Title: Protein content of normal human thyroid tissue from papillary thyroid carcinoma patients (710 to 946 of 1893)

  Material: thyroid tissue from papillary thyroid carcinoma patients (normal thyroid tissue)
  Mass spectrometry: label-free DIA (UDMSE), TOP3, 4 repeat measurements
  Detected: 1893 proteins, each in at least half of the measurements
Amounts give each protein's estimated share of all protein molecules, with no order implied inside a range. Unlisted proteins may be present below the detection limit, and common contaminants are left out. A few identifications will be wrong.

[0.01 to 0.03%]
{"Symbol": "ABAT", "Accession": "P80404", "Protein name": "4-aminobutyrate aminotransferase, mitochondrial"}
{"Symbol": "ACADVL", "Accession": "P49748", "Protein name": "Very long-chain specific acyl-CoA dehydrogenase, mitochondrial"}
{"Symbol": "ACO1", "Accession": "P21399", "Protein name": "Cytoplasmic aconitate hydratase"}
{"Symbol": "ACSF2", "Accession": "Q96CM8", "Protein name": "Medium-chain acyl-CoA ligase ACSF2, mitochondrial"}
{"Symbol": "ADD1", "Accession": "P35611", "Protein name": "Alpha-adducin"}
{"Symbol": "ADD3", "Accession": "Q9UEY8", "Protein name": "Gamma-adducin"}
{"Symbol": "AFM", "Accession": "P43652", "Protein name": "Afamin"}
{"Symbol": "AGT", "Accession": "P01019", "Protein name": "Angiotensinogen"}
{"Symbol": "AK3", "Accession": "Q9UIJ7", "Protein name": "GTP:AMP phosphotransferase AK3, mitochondrial"}
{"Symbol": "AKR1C1", "Accession": "Q04828", "Protein name": "Aldo-keto reductase family 1 member C1"}
{"Symbol": "AKR1C2", "Accession": "P52895", "Protein name": "Aldo-keto reductase family 1 member C2"}
{"Symbol": "ALAD", "Accession": "P13716", "Protein name": "Delta-aminolevulinic acid dehydratase"}
{"Symbol": "AP1B1", "Accession": "Q10567", "Protein name": "AP-1 complex subunit beta-1"}
{"Symbol": "APOD", "Accession": "P05090", "Protein name": "Apolipoprotein D"}
{"Symbol": "ARHGAP1", "Accession": "Q07960", "Protein name": "Rho GTPase-activating protein 1"}
{"Symbol": "ARPC4", "Accession": "P59998", "Protein name": "Actin-related protein 2/3 complex subunit 4"}
{"Symbol": "ARPC5", "Accession": "O15511", "Protein name": "Actin-related protein 2/3 complex subunit 5"}
{"Symbol": "ATOX1", "Accession": "O00244", "Protein name": "Copper transport protein ATOX1"}
{"Symbol": "ATP5MF", "Accession": "P56134", "Protein name": "ATP synthase F(0) complex subunit f, mitochondrial"}
{"Symbol": "BDH2", "Accession": "Q9BUT1", "Protein name": "Dehydrogenase/reductase SDR family member 6"}
{"Symbol": "C11orf54", "Accession": "Q9H0W9", "Protein name": "Ester hydrolase C11orf54"}
{"Symbol": "C1QBP", "Accession": "Q07021", "Protein name": "Complement component 1 Q subcomponent-binding protein, mitochondrial"}
{"Symbol": "C1QC", "Accession": "P02747", "Protein name": "Complement C1q subcomponent subunit C"}
{"Symbol": "C8A", "Accession": "P07357", "Protein name": "Complement component C8 alpha chain"}
{"Symbol": "CALCA", "Accession": "P01258", "Protein name": "Calcitonin"}
{"Symbol": "CALD1", "Accession": "Q05682", "Protein name": "Caldesmon"}
{"Symbol": "CALU", "Accession": "O43852", "Protein name": "Calumenin"}
{"Symbol": "CAMK2D", "Accession": "Q13557", "Protein name": "Calcium/calmodulin-dependent protein kinase type II subunit delta"}
{"Symbol": "CAND1", "Accession": "Q86VP6", "Protein name": "Cullin-associated NEDD8-dissociated protein 1"}
{"Symbol": "CAV1", "Accession": "Q03135", "Protein name": "Caveolin-1"}
{"Symbol": "CCDC180", "Accession": "Q9P1Z9", "Protein name": "Coiled-coil domain-containing protein 180"}
{"Symbol": "CCT5", "Accession": "P48643", "Protein name": "T-complex protein 1 subunit epsilon"}
{"Symbol": "CCT8", "Accession": "P50990", "Protein name": "T-complex protein 1 subunit theta"}
{"Symbol": "CD59", "Accession": "P13987", "Protein name": "CD59 glycoprotein"}
{"Symbol": "CD9", "Accession": "P21926", "Protein name": "CD9 antigen"}
{"Symbol": "CDC42", "Accession": "P60953", "Protein name": "Cell division control protein 42 homolog"}
{"Symbol": "CENPE", "Accession": "Q02224", "Protein name": "Centromere-associated protein E"}
{"Symbol": "CEP290", "Accession": "O15078", "Protein name": "Centrosomal protein of 290 kDa"}
{"Symbol": "CEP85L", "Accession": "Q5SZL2", "Protein name": "Centrosomal protein of 85 kDa-like"}
{"Symbol": "CFHR1", "Accession": "Q03591", "Protein name": "Complement factor H-related protein 1"}
{"Symbol": "CFI", "Accession": "P05156", "Protein name": "Complement factor I"}
{"Symbol": "CFL2", "Accession": "Q9Y281", "Protein name": "Cofilin-2"}
{"Symbol": "CLIC2", "Accession": "O15247", "Protein name": "Chloride intracellular channel protein 2"}
{"Symbol": "CLIC3", "Accession": "O95833", "Protein name": "Chloride intracellular channel protein 3"}
{"Symbol": "CNN2", "Accession": "Q99439", "Protein name": "Calponin-2"}
{"Symbol": "CNN3", "Accession": "Q15417", "Protein name": "Calponin-3"}
{"Symbol": "CNPY2", "Accession": "Q9Y2B0", "Protein name": "Protein canopy homolog 2"}
{"Symbol": "CNTRL", "Accession": "Q7Z7A1", "Protein name": "Centriolin"}
{"Symbol": "COL15A1", "Accession": "P39059", "Protein name": "Collagen alpha-1(XV) chain"}
{"Symbol": "COL4A2", "Accession": "P08572", "Protein name": "Collagen alpha-2(IV) chain"}
{"Symbol": "COPB2", "Accession": "P35606", "Protein name": "Coatomer subunit beta'"}
{"Symbol": "COTL1", "Accession": "Q14019", "Protein name": "Coactosin-like protein"}
{"Symbol": "COX6C", "Accession": "P09669", "Protein name": "Cytochrome c oxidase subunit 6C"}
{"Symbol": "CPNE3", "Accession": "O75131", "Protein name": "Copine-3"}
{"Symbol": "CROCC", "Accession": "Q5TZA2", "Protein name": "Rootletin"}
{"Symbol": "CTSC", "Accession": "P53634", "Protein name": "Dipeptidyl peptidase 1"}
{"Symbol": "CTTN", "Accession": "Q14247", "Protein name": "Src substrate cortactin"}
{"Symbol": "CYC1", "Accession": "P08574", "Protein name": "Cytochrome c1, heme protein, mitochondrial"}
{"Symbol": "CYFIP1", "Accession": "Q7L576", "Protein name": "Cytoplasmic FMR1-interacting protein 1"}
{"Symbol": "DARS1", "Accession": "P14868", "Protein name": "Aspartate--tRNA ligase, cytoplasmic"}
{"Symbol": "DAZAP1", "Accession": "Q96EP5", "Protein name": "DAZ-associated protein 1"}
{"Symbol": "DCTN2", "Accession": "Q13561", "Protein name": "Dynactin subunit 2"}
{"Symbol": "DCXR", "Accession": "Q7Z4W1", "Protein name": "L-xylulose reductase"}
{"Symbol": "DDAH1", "Accession": "O94760", "Protein name": "N(G),N(G)-dimethylarginine dimethylaminohydrolase 1"}
{"Symbol": "DDX1", "Accession": "Q92499", "Protein name": "ATP-dependent RNA helicase DDX1"}
{"Symbol": "DMD", "Accession": "P11532", "Protein name": "Dystrophin"}
{"Symbol": "DNAH1", "Accession": "Q9P2D7", "Protein name": "Dynein axonemal heavy chain 1"}
{"Symbol": "DNAH3", "Accession": "Q8TD57", "Protein name": "Dynein axonemal heavy chain 3"}
{"Symbol": "DYNLL1", "Accession": "P63167", "Protein name": "Dynein light chain 1, cytoplasmic"}
{"Symbol": "DYNLL2", "Accession": "Q96FJ2", "Protein name": "Dynein light chain 2, cytoplasmic"}
{"Symbol": "EIF4A1", "Accession": "P60842", "Protein name": "Eukaryotic initiation factor 4A-I"}
{"Symbol": "EIF4H", "Accession": "Q15056", "Protein name": "Eukaryotic translation initiation factor 4H"}
{"Symbol": "ELANE", "Accession": "P08246", "Protein name": "Neutrophil elastase"}
{"Symbol": "ELAVL1", "Accession": "Q15717", "Protein name": "ELAV-like protein 1"}
{"Symbol": "EPCAM", "Accession": "P16422", "Protein name": "Epithelial cell adhesion molecule"}
{"Symbol": "EPHX1", "Accession": "P07099", "Protein name": "Epoxide hydrolase 1"}
{"Symbol": "ERLIN2", "Accession": "O94905", "Protein name": "Erlin-2"}
{"Symbol": "ETFB", "Accession": "P38117", "Protein name": "Electron transfer flavoprotein subunit beta"}
{"Symbol": "EWSR1", "Accession": "Q01844", "Protein name": "RNA-binding protein EWS"}
{"Symbol": "FBLN1", "Accession": "P23142", "Protein name": "Fibulin-1"}
{"Symbol": "FBN1", "Accession": "P35555", "Protein name": "Fibrillin-1"}
{"Symbol": "FBP1", "Accession": "P09467", "Protein name": "Fructose-1,6-bisphosphatase 1"}
{"Symbol": "FERMT2", "Accession": "Q96AC1", "Protein name": "Fermitin family homolog 2"}
{"Symbol": "FKBP3", "Accession": "Q00688", "Protein name": "Peptidyl-prolyl cis-trans isomerase FKBP3"}
{"Symbol": "FKBP4", "Accession": "Q02790", "Protein name": "Peptidyl-prolyl cis-trans isomerase FKBP4"}
{"Symbol": "FSIP2", "Accession": "Q5CZC0", "Protein name": "Fibrous sheath-interacting protein 2"}
{"Symbol": "FUCA1", "Accession": "P04066", "Protein name": "Tissue alpha-L-fucosidase"}
{"Symbol": "GDI1", "Accession": "P31150", "Protein name": "Rab GDP dissociation inhibitor alpha"}
{"Symbol": "GGT5", "Accession": "P36269", "Protein name": "Glutathione hydrolase 5 proenzyme"}
{"Symbol": "GLIPR2", "Accession": "Q9H4G4", "Protein name": "Golgi-associated plant pathogenesis-related protein 1"}
{"Symbol": "GLRX", "Accession": "P35754", "Protein name": "Glutaredoxin-1"}
{"Symbol": "GNG12", "Accession": "Q9UBI6", "Protein name": "Guanine nucleotide-binding protein G(I)/G(S)/G(O) subunit gamma-12"}
{"Symbol": "GOLGA4", "Accession": "Q13439", "Protein name": "Golgin subfamily A member 4"}
{"Symbol": "GOT1", "Accession": "P17174", "Protein name": "Aspartate aminotransferase, cytoplasmic"}
{"Symbol": "GSS", "Accession": "P48637", "Protein name": "Glutathione synthetase"}
{"Symbol": "GSTM2", "Accession": "P28161", "Protein name": "Glutathione S-transferase Mu 2"}
{"Symbol": "GSTM5", "Accession": "P46439", "Protein name": "Glutathione S-transferase Mu 5"}
{"Symbol": "HEBP2", "Accession": "Q9Y5Z4", "Protein name": "Heme-binding protein 2"}
{"Symbol": "HEXB", "Accession": "P07686", "Protein name": "Beta-hexosaminidase subunit beta"}
{"Symbol": "HIBCH", "Accession": "Q6NVY1", "Protein name": "3-hydroxyisobutyryl-CoA hydrolase, mitochondrial"}
{"Symbol": "HLA-A", "Accession": "P04439", "Protein name": "HLA class I histocompatibility antigen, A alpha chain"}
{"Symbol": "HLA-DRA", "Accession": "P01903", "Protein name": "HLA class II histocompatibility antigen, DR alpha chain"}
{"Symbol": "HNRNPA1L2", "Accession": "Q32P51", "Protein name": "Heterogeneous nuclear ribonucleoprotein A1-like 2"}
{"Symbol": "HNRNPDL", "Accession": "O14979", "Protein name": "Heterogeneous nuclear ribonucleoprotein D-like"}
{"Symbol": "HSPA4", "Accession": "P34932", "Protein name": "Heat shock 70 kDa protein 4"}
{"Symbol": "IGF2BP2", "Accession": "Q9Y6M1", "Protein name": "Insulin-like growth factor 2 mRNA-binding protein 2"}
{"Symbol": "IGHV3-7", "Accession": "P01780", "Protein name": "Immunoglobulin heavy variable 3-7"}
{"Symbol": "IGKV4-1", "Accession": "P06312", "Protein name": "Immunoglobulin kappa variable 4-1"}
{"Symbol": "IGLV1-47", "Accession": "P01700", "Protein name": "Immunoglobulin lambda variable 1-47"}
{"Symbol": "ILF2", "Accession": "Q12905", "Protein name": "Interleukin enhancer-binding factor 2"}
{"Symbol": "IMMT", "Accession": "Q16891", "Protein name": "MICOS complex subunit MIC60"}
{"Symbol": "IVD", "Accession": "P26440", "Protein name": "Isovaleryl-CoA dehydrogenase, mitochondrial"}
{"Symbol": "KHDRBS1", "Accession": "Q07666", "Protein name": "KH domain-containing, RNA-binding, signal transduction-associated protein 1"}
{"Symbol": "KHSRP", "Accession": "Q92945", "Protein name": "Far upstream element-binding protein 2"}
{"Symbol": "KPNB1", "Accession": "Q14974", "Protein name": "Importin subunit beta-1"}
{"Symbol": "LAMTOR3", "Accession": "Q9UHA4", "Protein name": "Ragulator complex protein LAMTOR3"}
{"Symbol": "LGALS3", "Accession": "P17931", "Protein name": "Galectin-3"}
{"Symbol": "LMNB1", "Accession": "P20700", "Protein name": "Lamin-B1"}
{"Symbol": "LPP", "Accession": "Q93052", "Protein name": "Lipoma-preferred partner"}
{"Symbol": "LTBP2", "Accession": "Q14767", "Protein name": "Latent-transforming growth factor beta-binding protein 2"}
{"Symbol": "M6PR", "Accession": "P20645", "Protein name": "Cation-dependent mannose-6-phosphate receptor"}
{"Symbol": "MACROH2A2", "Accession": "Q9P0M6", "Protein name": "Core histone macro-H2A.2"}
{"Symbol": "MAP1A", "Accession": "P78559", "Protein name": "Microtubule-associated protein 1A"}
{"Symbol": "MAPK1", "Accession": "P28482", "Protein name": "Mitogen-activated protein kinase 1"}
{"Symbol": "MAPRE1", "Accession": "Q15691", "Protein name": "Microtubule-associated protein RP/EB family member 1"}
{"Symbol": "MATR3", "Accession": "P43243", "Protein name": "Matrin-3"}
{"Symbol": "MESD", "Accession": "Q14696", "Protein name": "LRP chaperone MESD"}
{"Symbol": "MFGE8", "Accession": "Q08431", "Protein name": "Lactadherin"}
{"Symbol": "MKI67", "Accession": "P46013", "Protein name": "Proliferation marker protein Ki-67"}
{"Symbol": "MVP", "Accession": "Q14764", "Protein name": "Major vault protein"}
{"Symbol": "MYH11", "Accession": "P35749", "Protein name": "Myosin-11"}
{"Symbol": "MYL11", "Accession": "Q96A32", "Protein name": "Myosin regulatory light chain 11"}
{"Symbol": "NAPA", "Accession": "P54920", "Protein name": "Alpha-soluble NSF attachment protein"}
{"Symbol": "NARS1", "Accession": "O43776", "Protein name": "Asparagine--tRNA ligase, cytoplasmic"}
{"Symbol": "NCL", "Accession": "P19338", "Protein name": "Nucleolin"}
{"Symbol": "NDRG1", "Accession": "Q92597", "Protein name": "Protein NDRG1"}
{"Symbol": "NDUFS1", "Accession": "P28331", "Protein name": "NADH-ubiquinone oxidoreductase 75 kDa subunit, mitochondrial"}
{"Symbol": "NIPSNAP1", "Accession": "Q9BPW8", "Protein name": "Protein NipSnap homolog 1"}
{"Symbol": "NIPSNAP2", "Accession": "O75323", "Protein name": "Protein NipSnap homolog 2"}
{"Symbol": "NKX2-1", "Accession": "P43699", "Protein name": "Homeobox protein Nkx-2.1"}
{"Symbol": "NSFL1C", "Accession": "Q9UNZ2", "Protein name": "NSFL1 cofactor p47"}
{"Symbol": "NUDT21", "Accession": "O43809", "Protein name": "Cleavage and polyadenylation specificity factor subunit 5"}
{"Symbol": "OBSCN", "Accession": "Q5VST9", "Protein name": "Obscurin"}
{"Symbol": "OGDH", "Accession": "Q02218", "Protein name": "2-oxoglutarate dehydrogenase complex component E1"}
{"Symbol": "OLA1", "Accession": "Q9NTK5", "Protein name": "Obg-like ATPase 1"}
{"Symbol": "OXCT1", "Accession": "P55809", "Protein name": "Succinyl-CoA:3-ketoacid coenzyme A transferase 1, mitochondrial"}
{"Symbol": "PA2G4", "Accession": "Q9UQ80", "Protein name": "Proliferation-associated protein 2G4"}
{"Symbol": "PAFAH1B1", "Accession": "P43034", "Protein name": "Platelet-activating factor acetylhydrolase IB subunit beta"}
{"Symbol": "PAFAH1B2", "Accession": "P68402", "Protein name": "Platelet-activating factor acetylhydrolase IB subunit alpha2"}
{"Symbol": "PARVA", "Accession": "Q9NVD7", "Protein name": "Alpha-parvin"}
{"Symbol": "PCBD1", "Accession": "P61457", "Protein name": "Pterin-4-alpha-carbinolamine dehydratase"}
{"Symbol": "PDCD4", "Accession": "Q53EL6", "Protein name": "Programmed cell death protein 4"}
{"Symbol": "PDHA1", "Accession": "P08559", "Protein name": "Pyruvate dehydrogenase E1 component subunit alpha, somatic form, mitochondrial"}
{"Symbol": "PDHB", "Accession": "P11177", "Protein name": "Pyruvate dehydrogenase E1 component subunit beta, mitochondrial"}
{"Symbol": "PDLIM3", "Accession": "Q53GG5", "Protein name": "PDZ and LIM domain protein 3"}
{"Symbol": "PDXK", "Accession": "O00764", "Protein name": "Pyridoxal kinase"}
{"Symbol": "PEA15", "Accession": "Q15121", "Protein name": "Astrocytic phosphoprotein PEA-15"}
{"Symbol": "PEF1", "Accession": "Q9UBV8", "Protein name": "Peflin"}
{"Symbol": "PFKL", "Accession": "P17858", "Protein name": "ATP-dependent 6-phosphofructokinase, liver type"}
{"Symbol": "PFKP", "Accession": "Q01813", "Protein name": "ATP-dependent 6-phosphofructokinase, platelet type"}
{"Symbol": "PNP", "Accession": "P00491", "Protein name": "Purine nucleoside phosphorylase"}
{"Symbol": "PNPO", "Accession": "Q9NVS9", "Protein name": "Pyridoxine-5'-phosphate oxidase"}
{"Symbol": "PON1", "Accession": "P27169", "Protein name": "Serum paraoxonase/arylesterase 1"}
{"Symbol": "POTEE", "Accession": "Q6S8J3", "Protein name": "POTE ankyrin domain family member E"}
{"Symbol": "POTEF", "Accession": "A5A3E0", "Protein name": "POTE ankyrin domain family member F"}
{"Symbol": "PPA2", "Accession": "Q9H2U2", "Protein name": "Inorganic pyrophosphatase 2, mitochondrial"}
{"Symbol": "PPP1CA", "Accession": "P62136", "Protein name": "Serine/threonine-protein phosphatase PP1-alpha catalytic subunit"}
{"Symbol": "PPP1R7", "Accession": "Q15435", "Protein name": "Protein phosphatase 1 regulatory subunit 7"}
{"Symbol": "PPP2CA", "Accession": "P67775", "Protein name": "Serine/threonine-protein phosphatase 2A catalytic subunit alpha isoform"}
{"Symbol": "PRDX4", "Accession": "Q13162", "Protein name": "Peroxiredoxin-4"}
{"Symbol": "PRKAR2A", "Accession": "P13861", "Protein name": "cAMP-dependent protein kinase type II-alpha regulatory subunit"}
{"Symbol": "PSMA3", "Accession": "P25788", "Protein name": "Proteasome subunit alpha type-3"}
{"Symbol": "PSMA4", "Accession": "P25789", "Protein name": "Proteasome subunit alpha type-4"}
{"Symbol": "PSMB5", "Accession": "P28074", "Protein name": "Proteasome subunit beta type-5"}
{"Symbol": "PTGR1", "Accession": "Q14914", "Protein name": "Prostaglandin reductase 1"}
{"Symbol": "PTPA", "Accession": "Q15257", "Protein name": "Serine/threonine-protein phosphatase 2A activator"}
{"Symbol": "RALY", "Accession": "Q9UKM9", "Protein name": "RNA-binding protein Raly"}
{"Symbol": "RANBP1", "Accession": "P43487", "Protein name": "Ran-specific GTPase-activating protein"}
{"Symbol": "RAP1A", "Accession": "P62834", "Protein name": "Ras-related protein Rap-1A"}
{"Symbol": "RBBP9", "Accession": "O75884", "Protein name": "Serine hydrolase RBBP9"}
{"Symbol": "RBM8A", "Accession": "Q9Y5S9", "Protein name": "RNA-binding protein 8A"}
{"Symbol": "REEP5", "Accession": "Q00765", "Protein name": "Receptor expression-enhancing protein 5"}
{"Symbol": "RGPD1", "Accession": "P0DJD0", "Protein name": "RANBP2-like and GRIP domain-containing protein 1"}
{"Symbol": "RNPEP", "Accession": "Q9H4A4", "Protein name": "Aminopeptidase B"}
{"Symbol": "RPL19", "Accession": "P84098", "Protein name": "Large ribosomal subunit protein eL19"}
{"Symbol": "RPL21", "Accession": "P46778", "Protein name": "Large ribosomal subunit protein eL21"}
{"Symbol": "RPL35A", "Accession": "P18077", "Protein name": "Large ribosomal subunit protein eL33"}
{"Symbol": "RPL36AL", "Accession": "Q969Q0", "Protein name": "Ribosomal protein eL42-like"}
{"Symbol": "RPS15", "Accession": "P62841", "Protein name": "Small ribosomal subunit protein uS19"}
{"Symbol": "RPS20", "Accession": "P60866", "Protein name": "Small ribosomal subunit protein uS10"}
{"Symbol": "RPS23", "Accession": "P62266", "Protein name": "Small ribosomal subunit protein uS12"}
{"Symbol": "RPS25", "Accession": "P62851", "Protein name": "Small ribosomal subunit protein eS25"}
{"Symbol": "RTN4", "Accession": "Q9NQC3", "Protein name": "Reticulon-4"}
{"Symbol": "SAMHD1", "Accession": "Q9Y3Z3", "Protein name": "Deoxynucleoside triphosphate triphosphohydrolase SAMHD1"}
{"Symbol": "SCPEP1", "Accession": "Q9HB40", "Protein name": "Retinoid-inducible serine carboxypeptidase"}
{"Symbol": "SCRN2", "Accession": "Q96FV2", "Protein name": "Secernin-2"}
{"Symbol": "SEC13", "Accession": "P55735", "Protein name": "Protein SEC13 homolog"}
{"Symbol": "SEPTIN9", "Accession": "Q9UHD8", "Protein name": "Septin-9"}
{"Symbol": "SERPINB9", "Accession": "P50453", "Protein name": "Serpin B9"}
{"Symbol": "SERPIND1", "Accession": "P05546", "Protein name": "Heparin cofactor 2"}
{"Symbol": "SERPINF2", "Accession": "P08697", "Protein name": "Alpha-2-antiplasmin"}
{"Symbol": "SHMT1", "Accession": "P34896", "Protein name": "Serine hydroxymethyltransferase, cytosolic"}
{"Symbol": "SLC25A3", "Accession": "Q00325", "Protein name": "Solute carrier family 25 member 3"}
{"Symbol": "SLC25A5", "Accession": "P05141", "Protein name": "ADP/ATP translocase 2"}
{"Symbol": "SLC25A6", "Accession": "P12236", "Protein name": "ADP/ATP translocase 3"}
{"Symbol": "SNRPC", "Accession": "P09234", "Protein name": "U1 small nuclear ribonucleoprotein C"}
{"Symbol": "SNRPD2", "Accession": "P62316", "Protein name": "Small nuclear ribonucleoprotein Sm D2"}
{"Symbol": "SNX2", "Accession": "O60749", "Protein name": "Sorting nexin-2"}
{"Symbol": "SNX5", "Accession": "Q9Y5X3", "Protein name": "Sorting nexin-5"}
{"Symbol": "SRSF3", "Accession": "P84103", "Protein name": "Serine/arginine-rich splicing factor 3"}
{"Symbol": "ST13", "Accession": "P50502", "Protein name": "Hsc70-interacting protein"}
{"Symbol": "SUB1", "Accession": "P53999", "Protein name": "Activated RNA polymerase II transcriptional coactivator p15"}
{"Symbol": "SUCLG2", "Accession": "Q96I99", "Protein name": "Succinate--CoA ligase [GDP-forming] subunit beta, mitochondrial"}
{"Symbol": "TBCA", "Accession": "O75347", "Protein name": "Tubulin-specific chaperone A"}
{"Symbol": "TCP1", "Accession": "P17987", "Protein name": "T-complex protein 1 subunit alpha"}
{"Symbol": "TEP1", "Accession": "Q99973", "Protein name": "Telomerase protein component 1"}
{"Symbol": "TKFC", "Accession": "Q3LXA3", "Protein name": "Triokinase/FMN cyclase"}
{"Symbol": "TMED7", "Accession": "Q9Y3B3", "Protein name": "Transmembrane emp24 domain-containing protein 7"}
{"Symbol": "TNS1", "Accession": "Q9HBL0", "Protein name": "Tensin-1"}
{"Symbol": "TPMT", "Accession": "P51580", "Protein name": "Thiopurine S-methyltransferase"}
{"Symbol": "TPT1", "Accession": "P13693", "Protein name": "Translationally-controlled tumor protein"}
{"Symbol": "TUBB2A", "Accession": "Q13885", "Protein name": "Tubulin beta-2A chain"}
{"Symbol": "TUBB8B", "Accession": "A6NNZ2", "Protein name": "Tubulin beta 8B"}
{"Symbol": "TXNDC17", "Accession": "Q9BRA2", "Protein name": "Thioredoxin domain-containing protein 17"}
{"Symbol": "UBE2D2", "Accession": "P62837", "Protein name": "Ubiquitin-conjugating enzyme E2 D2"}
{"Symbol": "UBE2N", "Accession": "P61088", "Protein name": "Ubiquitin-conjugating enzyme E2 N"}
{"Symbol": "UBE2V1", "Accession": "Q13404", "Protein name": "Ubiquitin-conjugating enzyme E2 variant 1"}
{"Symbol": "UBE2V2", "Accession": "Q15819", "Protein name": "Ubiquitin-conjugating enzyme E2 variant 2"}
{"Symbol": "UCHL3", "Accession": "P15374", "Protein name": "Ubiquitin carboxyl-terminal hydrolase isozyme L3"}
{"Symbol": "UNC13C", "Accession": "Q8NB66", "Protein name": "Protein unc-13 homolog C"}
{"Symbol": "UQCRB", "Accession": "P14927", "Protein name": "Cytochrome b-c1 complex subunit 7"}
{"Symbol": "UQCRFS1", "Accession": "P47985", "Protein name": "Cytochrome b-c1 complex subunit Rieske, mitochondrial"}
{"Symbol": "USP5", "Accession": "P45974", "Protein name": "Ubiquitin carboxyl-terminal hydrolase 5"}
{"Symbol": "VWA1", "Accession": "Q6PCB0", "Protein name": "von Willebrand factor A domain-containing protein 1"}
{"Symbol": "XIRP2", "Accession": "A4UGR9", "Protein name": "Xin actin-binding repeat-containing protein 2"}
{"Symbol": "YWHAH", "Accession": "Q04917", "Protein name": "14-3-3 protein eta"}
{"Symbol": "ZNFX1", "Accession": "Q9P2E3", "Protein name": "NFX1-type zinc finger-containing protein 1"}